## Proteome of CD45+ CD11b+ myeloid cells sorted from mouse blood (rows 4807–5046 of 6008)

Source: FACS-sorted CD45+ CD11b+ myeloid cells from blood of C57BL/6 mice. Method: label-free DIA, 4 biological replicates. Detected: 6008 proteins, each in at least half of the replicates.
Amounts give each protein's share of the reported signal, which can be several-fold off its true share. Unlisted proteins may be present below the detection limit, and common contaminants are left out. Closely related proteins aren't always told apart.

Cd244 [Q07763]: 1.5 ppm; Ssh1 [Q76I79]: 1.5 ppm, seen in 2 of 4; Zfp36l2 [P23949]: 1.5 ppm; Rfk [Q8CFV9]: 1.5 ppm; Kgd4 [Q9CQX8]: 1.5 ppm; Tdp1 [Q8BJ37]: 1.5 ppm; Q8K039 (Uncharacterized protein KIAA1143 homolog): 1.5 ppm; Zfx [P17012]: 1.5 ppm; Rxra [P28700]: 1.5 ppm; Clybl [Q8R4N0]: 1.5 ppm; Chst13 [D3Z6E3]: 1.5 ppm; Tex2 [Q6ZPJ0]: 1.5 ppm, seen in 3 of 4; Mbd1 [Q9Z2E2]: 1.5 ppm; Ap5b1 [Q3TAP4]: 1.5 ppm; Whr1 [Q9JHN8]: 1.5 ppm; Pop1 [Q8K205]: 1.5 ppm; Nid2 [O88322]: 1.5 ppm; Znf319 [Q9ERR8]: 1.5 ppm; Atf7 [Q3TZR9]: 1.5 ppm; Tubgcp4 [Q9D4F8]: 1.5 ppm; Amer2 [Q8CCJ4]: 1.5 ppm; Sfxn5 [Q925N0]: 1.5 ppm, seen in 2 of 4; Pggt1b [Q8BUY9]: 1.5 ppm; Lpin1 [Q91ZP3]: 1.5 ppm; Rhof [Q8BYP3]: 1.5 ppm; Mfsd3 [Q5U419]: 1.5 ppm; Mbtd1 [Q6P5G3]: 1.5 ppm; Trit1 [Q80UN9]: 1.5 ppm, seen in 2 of 4; Map3k3 [Q61084]: 1.5 ppm.
Galnt5 [Q8C102]: 1.5 ppm, seen in 3 of 4; Tyms [P07607]: 1.5 ppm, seen in 3 of 4; Tgfb1i1 [Q62219]: 1.5 ppm; Q8C5K5 (Uncharacterized protein CXorf38 homolog): 1.5 ppm; Taf7 [Q9R1C0]: 1.5 ppm; Fbxo7 [Q3U7U3]: 1.5 ppm; Zgpat [Q8VDM1]: 1.5 ppm; Tbc1d8 [Q9Z1A9]: 1.5 ppm; Smpd1 [Q04519]: 1.5 ppm; Cdk17 [Q8K0D0]: 1.5 ppm; Sco1 [Q5SUC9]: 1.5 ppm; Plxnb1 [Q8CJH3]: 1.5 ppm; Scaf11 [E9PZM7]: 1.5 ppm; Trmt61a [Q80XC2]: 1.5 ppm; Engase [Q8BX80]: 1.5 ppm; Ociad1 [Q9CRD0]: 1.5 ppm; Gcc2 [Q8CHG3]: 1.5 ppm; Med1 [Q925J9]: 1.5 ppm; Dnaaf5 [B9EJR8]: 1.4 ppm; Tpst1 [O70281]: 1.4 ppm; Rrp9 [Q91WM3]: 1.4 ppm; Gigyf2 [Q6Y7W8]: 1.4 ppm; Ccdc167 [Q9D162]: 1.4 ppm; Ip6k1 [Q6PD10]: 1.4 ppm; Dicer1 [F8VQ54]: 1.4 ppm, seen in 3 of 4; Elovl1 [Q9JLJ5]: 1.4 ppm; Sik3 [Q6P4S6]: 1.4 ppm; Fnbp1l [Q8K012]: 1.4 ppm; Kalrn [A2CG49]: 1.4 ppm.
Masp2 [Q91WP0]: 1.4 ppm; Cnn3 [Q9DAW9]: 1.4 ppm; Tlk1 [Q8C0V0]: 1.4 ppm; Cd300ld [Q8VCH2]: 1.4 ppm, seen in 3 of 4; Sap130 [Q8BIH0]: 1.4 ppm; Septin8 [Q8CHH9]: 1.4 ppm; Nfkbib [Q60778]: 1.4 ppm; Yif1b [Q9CX30]: 1.4 ppm; Rusf1 [A0A0R4J0B5]: 1.4 ppm; Dennd11 [Q3UHG7]: 1.4 ppm; Rsl1d1 [Q8BVY0]: 1.4 ppm; Abcg2 [Q7TMS5]: 1.4 ppm; Tars2 [Q3UQ84]: 1.4 ppm; Gnpda2 [Q9CRC9]: 1.4 ppm; Wipi1 [Q8R3E3]: 1.4 ppm, seen in 3 of 4; Ddx55 [Q6ZPL9]: 1.4 ppm; Pmpcb [Q9CXT8]: 1.4 ppm; Pias4 [Q9JM05]: 1.4 ppm; Ankhd1 [E9PUR0]: 1.4 ppm; Cobll1 [Q3UMF0]: 1.4 ppm; Golm1 [Q91XA2]: 1.4 ppm; Dhcr7 [O88455]: 1.4 ppm; Zbtb1 [Q91VL9]: 1.4 ppm, seen in 3 of 4; Tsc1 [Q9EP53]: 1.4 ppm; Naprt [Q8CC86]: 1.4 ppm; Chst11 [Q9JME2]: 1.4 ppm; Ccdc51 [Q3URS9]: 1.4 ppm; Scpep1 [Q920A5]: 1.4 ppm, seen in 3 of 4; Pcyt2 [Q922E4]: 1.4 ppm.
Mrpl15 [Q9CPR5]: 1.4 ppm; Polr2m [Q6P6I6]: 1.4 ppm; Prom1 [O54990]: 1.4 ppm, seen in 3 of 4; 5031439G07Rik [B1APX2]: 1.4 ppm; Mtmr14 [Q8VEL2]: 1.4 ppm; Rere [Q80TZ9]: 1.4 ppm; Bud13 [Q8R149]: 1.3 ppm; Sirt6 [P59941]: 1.3 ppm, seen in 3 of 4; Arrdc1 [Q99KN1]: 1.3 ppm; Arg2 [O08691]: 1.3 ppm; Nsfl1c [Q9CZ44]: 1.3 ppm; Lyar [Q08288]: 1.3 ppm; Sema6a [O35464]: 1.3 ppm; Rbm4b [Q8VE92]: 1.3 ppm, seen in 3 of 4; Sik2 [Q8CFH6]: 1.3 ppm, seen in 3 of 4; Chmp7 [Q8R1T1]: 1.3 ppm; Abcg3 [Q99P81]: 1.3 ppm; Vps8 [Q0P5W1]: 1.3 ppm; Cmtm7 [Q9ESD6]: 1.3 ppm; Slc30a5 [Q8R4H9]: 1.3 ppm, seen in 2 of 4; Rbks [Q8R1Q9]: 1.3 ppm; Fbxl8 [Q8CIG9]: 1.3 ppm; Snx30 [Q8CE50]: 1.3 ppm; Ttf2 [Q5NC05]: 1.3 ppm; Ncoa1 [P70365]: 1.3 ppm, seen in 3 of 4; Gpkow [Q56A08]: 1.3 ppm; Stxbp6 [Q8R3T5]: 1.3 ppm; Alox12e [P55249]: 1.3 ppm; Ppil3 [Q9D6L8]: 1.3 ppm.
Gstk1 [Q9DCM2]: 1.3 ppm; Trmt10c [Q3UFY8]: 1.3 ppm; F8 [Q06194]: 1.3 ppm, seen in 3 of 4; Angel2 [Q8K1C0]: 1.3 ppm; Slc7a5 [Q9Z127]: 1.3 ppm; Ubn1 [Q4G0F8]: 1.3 ppm, seen in 3 of 4; Nvl [Q9DBY8]: 1.3 ppm; Mrc1 [Q61830]: 1.3 ppm; Fundc1 [Q9DB70]: 1.3 ppm; Setd1a [E9PYH6]: 1.3 ppm; Retreg3 [Q9CQV4]: 1.3 ppm; Sipa1l1 [Q8C0T5]: 1.3 ppm; Tars3 [Q8BLY2]: 1.3 ppm; Adcy7 [P51829]: 1.3 ppm; Macir [Q8VEB3]: 1.3 ppm; Malt1 [Q2TBA3]: 1.3 ppm; Shprh [Q7TPQ3]: 1.3 ppm; L1cam [A2AFG7]: 1.3 ppm; Trip10 [Q8CJ53]: 1.3 ppm, seen in 3 of 4; 9930111J21Rik2 [Q5SVP2]: 1.3 ppm; F8a1 [Q00558]: 1.3 ppm; Pcdh17 [E9PXF0]: 1.3 ppm; Polr3c [Q9D483]: 1.3 ppm; Def8 [Q99J78]: 1.3 ppm, seen in 3 of 4; Gtf2e1 [Q9D0D5]: 1.3 ppm; Cpd [O89001]: 1.3 ppm; Kif3b [Q61771]: 1.3 ppm; Rabgef1 [Q9JM13]: 1.3 ppm; Kctd12b [Q8C7J6]: 1.3 ppm, seen in 2 of 4.
P2rx7 [Q9Z1M0]: 1.3 ppm; Rdh14 [Q9ERI6]: 1.3 ppm; Mrpl22 [Q8BU88]: 1.3 ppm; Nmnat1 [Q9EPA7]: 1.3 ppm; Ubl3 [Q9Z2M6]: 1.3 ppm; Txlna [Q6PAM1]: 1.3 ppm; Nol10 [Q5RJG1]: 1.3 ppm; Rbm6 [Q3ULB0]: 1.3 ppm; Txndc17 [Q9CQM5]: 1.3 ppm; Mta1 [Q8K4B0]: 1.3 ppm; Pdia5 [Q921X9]: 1.3 ppm; Myo1e [E9Q634]: 1.2 ppm; Cryzl2 [Q3UNZ8]: 1.2 ppm; Cenpq [Q9CPQ5]: 1.2 ppm; Braf [P28028]: 1.2 ppm; Rras2 [P62071]: 1.2 ppm; Ylpm1 [D3YWX2]: 1.2 ppm; Znf131 [Q8K3J5]: 1.2 ppm; Vwa8 [Q8CC88]: 1.2 ppm; Alg8 [Q6P8H8]: 1.2 ppm; Lsg1 [Q3UM18]: 1.2 ppm; Cluh [Q5SW19]: 1.2 ppm; Tmem192 [Q9CXT7]: 1.2 ppm; Stx2 [Q3TJ55]: 1.2 ppm; Sfr1 [Q8BP27]: 1.2 ppm; Tmem209 [Q8BRG8]: 1.2 ppm; Hdhd5 [Q91WM2]: 1.2 ppm; Mtnd4 [P03911]: 1.2 ppm; Piezo1 [E2JF22]: 1.2 ppm.
Nrde2 [Q80XC6]: 1.2 ppm; Exosc5 [Q9CRA8]: 1.2 ppm; Pus7 [Q91VU7]: 1.2 ppm; Wdr3 [Q8BHB4]: 1.2 ppm; Ighg3 [A0A075B5P5]: 1.2 ppm, seen in 3 of 4; Tesl1 [B1AXB9]: 1.2 ppm; Clasp2 [Q8BRT1]: 1.2 ppm; Rint1 [Q8BZ36]: 1.2 ppm; Mtpap [Q9D0D3]: 1.2 ppm; Dgkh [D3YXJ0]: 1.2 ppm; Mavs [Q8VCF0]: 1.2 ppm; Fhip1b [Q3U2I3]: 1.2 ppm; Aip [O08915]: 1.2 ppm; Tbrg4 [Q91YM4]: 1.2 ppm; Inf2 [E9QLA5]: 1.2 ppm; 2310022A10Rik [A0A087WRI8]: 1.2 ppm; Clec4a1 [Q80UI7]: 1.2 ppm, seen in 3 of 4; Kdm7a [Q3UWM4]: 1.2 ppm; Tacc1 [Q6Y685]: 1.2 ppm; Klre1 [Q8CJC7]: 1.2 ppm; Helz [Q6DFV5]: 1.2 ppm; Commd1 [Q8K4M5]: 1.2 ppm; Cyp20a1 [Q8BKE6]: 1.2 ppm; Chuk [Q60680]: 1.2 ppm; Ythdf1 [P59326]: 1.2 ppm; Mkrn2 [Q9ERV1]: 1.2 ppm, seen in 2 of 4; Cntn5 [P68500]: 1.2 ppm; Pkp1 [P97350]: 1.2 ppm; Ddrgk1 [Q80WW9]: 1.2 ppm.
Mfsd5 [Q921Y4]: 1.2 ppm, seen in 2 of 4; Tm6sf1 [P58749]: 1.2 ppm; Usp33 [Q8R5K2]: 1.2 ppm, seen in 2 of 4; Cdan1 [Q8CC12]: 1.2 ppm; Ephb2 [P54763]: 1.1 ppm; Irf2bp1 [Q8R3Y8]: 1.1 ppm; Ndufaf1 [Q9CWX2]: 1.1 ppm, seen in 2 of 4; Xrcc6 [P23475]: 1.1 ppm; Sde2 [Q8K1J5]: 1.1 ppm; Top3b [Q9Z321]: 1.1 ppm; Sphk1 [Q8CI15]: 1.1 ppm; Znf24 [Q91VN1]: 1.1 ppm; Arfrp1 [Q8BXL7]: 1.1 ppm; Adam9 [Q61072]: 1.1 ppm; Aif1 [O70200]: 1.1 ppm; Mthfr [Q9WU20]: 1.1 ppm; Heatr5a [Q5PRF0]: 1.1 ppm; Dap3 [Q9ER88]: 1.1 ppm; Wdr89 [Q9D0R9]: 1.1 ppm, seen in 2 of 4; Capn7 [Q9R1S8]: 1.1 ppm; Cfl2 [P45591]: 1.1 ppm; Pcdh18 [Q8VHR0]: 1.1 ppm; Senp3 [Q9EP97]: 1.1 ppm; Surf6 [P70279]: 1.1 ppm; Cfh [P06909]: 1.1 ppm, seen in 3 of 4; Qtrt2 [B8ZXI1]: 1.1 ppm, seen in 3 of 4; Gnl2 [Q99LH1]: 1.1 ppm; Tssc4 [Q9JHE7]: 1.1 ppm; Dhrs13 [Q5SS80]: 1.1 ppm.
Sfn [O70456]: 1.1 ppm, seen in 2 of 4; Erh [P84089]: 1.1 ppm, seen in 3 of 4; Cog2 [Q921L5]: 1.1 ppm; Cyp2d12 [B7ZP10]: 1.1 ppm; Ap4e1 [Q80V94]: 1.1 ppm; Wdr45 [Q91VM3]: 1.1 ppm; Brwd3 [A2AHJ4]: 1.1 ppm; Zc3h7a [E9PWW6]: 1.1 ppm.